## Zinc finger protein 746 (ZNF746) in Homo sapiens

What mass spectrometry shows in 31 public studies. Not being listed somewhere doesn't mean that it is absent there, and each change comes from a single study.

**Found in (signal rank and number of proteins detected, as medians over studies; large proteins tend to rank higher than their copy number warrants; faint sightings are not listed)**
OV231 cells | #4700 of 7200 (1 study)
1321N1 cells | #5900 of 11000 (1 study)
HEK293T cells | #5300 of 8000 (4 studies, 4300 to 6100)
mobilized peripheral blood CD34+ cells | #5500 of 8300 (1 study)
PANC-1 cells | #5600 of 8400 (1 study)
prostate cancer cells | #6000 of 9600 (1 study)
LS180 cells | #6700 of 11000 (1 study)

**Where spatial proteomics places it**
nucleus | NCI-H1975 cells, NCI-H2009 cells, NCI-H727 cells, HEK293 cells
high-density nucleosol, including ribosome | HCC827 cells, MCF7 cells, U251 cells

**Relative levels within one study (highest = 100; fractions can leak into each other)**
HCC1187 cells 100, HCC1569 cells 84, MCF7 cells 73, HCC1954 cells 64, down to BT-549 cells 40

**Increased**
covalent PIN1 inhibitor CL41 vs DMSO [cultured human cells]: 1.5× (n=2)
covalent PIN1 inhibitor CL71 vs DMSO [cultured human cells]: 1.5× (n=2)
MG132 vs DMSO in complete medium [human HEK293T cells]: 1.8× (n=4)
MLN4924 vs DMSO in complete medium [human HEK293T cells]: 1.6× (n=4)
MG132 vs DMSO in cysteine-free medium [human HEK293T cells]: 2.1× (n=4)
MLN4924 vs DMSO in cysteine-free medium [human HEK293T cells]: 1.6× (n=4)
3 nM carfilzomib (16 h) vs DMSO [human OPM2 multiple myeloma cells]: 1.5× (n=3)
doxycycline-induced ZNF746 vs uninduced [human SH-SY5Y neuroblastoma cells with doxycycline-inducible ZNF746]: 37× (n=3)

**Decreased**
auxin-induced UPF1 depletion (24 h) vs DMSO [human HCT116 cells with auxin-inducible degron-tagged UPF1]: 1.9× (n=4)
ATP5F1B knockout vs wild type [human HEK293 cells]: 1.6× (n=3)
day 13 of differentiation vs day 0 iPSCs [human Ff-I01 iPSCs differentiated into hepatocyte-like cells in 2D culture]: 1.8× (n=3)
co-culture with neural progenitor cells vs spheroids alone [human MCF-7 breast cancer cells FACS-sorted from 3D spheroids]: 1.6× (n=4)
long-term estrogen deprivation vs parental regular medium [human MCF7 breast cancer cells]: 1.6× (n=3)
ZNF217 knockout vs wild type [human RC-K8 lymphoma cell clones]: 1.5× (n=4)

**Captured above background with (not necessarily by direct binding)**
BirA*-GR pull-down vs BirA* alone, both with dexamethasone [BioID streptavidin pull-downs of BirA*-GR from human Flp-In T-REx 293 cells vs streptavidin pull-downs of BirA* control from human Flp-In T-REx 293 cells]: 22× (n=2)
EYA4-APEX vs cytosolic APEX [APEX proximity-labelling streptavidin pull-downs from human HEK293 cells expressing mu-opioid receptor]: 6.3× (n=3)
FLAG-SCRIB pull-down vs control pull-down [anti-FLAG pull-downs from human HEK293T cells]: quantified only in SCRIB bait (n=9)
BirA*-PHF21A pull-down vs BirA*-NLS [streptavidin pull-downs from human HEK293T cells transiently expressing BirA* fusion proteins]: 5.8× (n=3)
GFP-TRIB3 pull-down vs GFP alone [anti-GFP pull-downs from human HEK293T cells transiently expressing GFP-fusion proteins]: quantified only in TRIB3 WT (n=3)
GFP-TRIB3 N-terminal deletion pull-down vs GFP alone [anti-GFP pull-downs from human HEK293T cells transiently expressing GFP-fusion proteins]: quantified only in TRIB3 dN (n=3)
GFP-TRIB3 C-terminal deletion pull-down vs GFP alone [anti-GFP pull-downs from human HEK293T cells transiently expressing GFP-fusion proteins]: quantified only in TRIB3 dC (n=3)
MAFG miniTurbo pull-down (DMSO) vs NLS-miniTurbo control [streptavidin pull-downs of biotinylated proteins from human HEK293T cells expressing miniTurbo fusions]: quantified only in MAFG DMSO (n=2)
ZNF746 miniTurbo pull-down (DMSO) vs NLS-miniTurbo control [streptavidin pull-downs of biotinylated proteins from human HEK293T cells expressing miniTurbo fusions]: quantified only in ZNF746 DMSO (n=3)
BirA-TRIM2 C60S dead vs BirA alone, both with proteasome inhibitor [streptavidin pull-downs of biotinylated AviTag-ubiquitin from human HEK293T cells co-expressing HA-BirA fusions]: 2.5× (n=4)
HA-PRRC2B long pull-down vs HA-mCherry control [anti-HA pull-downs from human HEK293T cells transiently expressing HA-tagged proteins]: quantified only in PRRC2B long (n=4)
HA-PRRC2B short pull-down vs HA-mCherry control [anti-HA pull-downs from human HEK293T cells transiently expressing HA-tagged proteins]: quantified only in PRRC2B short (n=4)

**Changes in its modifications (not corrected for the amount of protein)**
S322 phosphorylation (Q6NUN9): 10% serum (10 min) vs untreated [human BT-474 cells]: 3.7× lower (n=4)
T533 phosphorylation (Q6NUN9): 30 min anti-IgM stimulation vs unstimulated, both with DMSO solvent [human BL-2 Burkitt lymphoma cells]: 2.8× lower (n=2)